**Phytanoyl-CoA dioxygenase domain-containing protein (APZ42_018625), Daphnia magna [A0A0P5UA95]**

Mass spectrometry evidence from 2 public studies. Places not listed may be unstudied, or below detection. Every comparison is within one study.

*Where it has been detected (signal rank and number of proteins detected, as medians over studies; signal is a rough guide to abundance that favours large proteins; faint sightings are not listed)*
  gut; no. 670 of 5000 (1 study)
  whole body; no. 980 of 4400 (1 study)
  whole organism; no. 1200 of 2300 (1 study)